**Glycine max GLYMA_08G179600 Peroxidase**

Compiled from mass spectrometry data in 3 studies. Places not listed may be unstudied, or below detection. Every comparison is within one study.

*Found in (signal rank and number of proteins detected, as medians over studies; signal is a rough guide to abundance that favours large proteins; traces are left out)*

* leaf  no. 1200 of 7200 (1 study)
* root  no. 2000 of 5500 (1 study)

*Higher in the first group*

* low phosphate vs high phosphate — first trifoliate leaves of soybean (Williams 82) seedlings grown hydroponically — 8.9× (n=3)

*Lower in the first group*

* flooding (2 days) vs non-flooded, in wild type — roots including hypocotyl of 4-day-old soybean seedlings, cultivar Enrei — 2.8× (n=3)
* flooding (2 days) vs non-flooded, in mutant line — roots including hypocotyl of 4-day-old soybean seedlings, flooding-tolerant mutant line — 2.9× (n=3)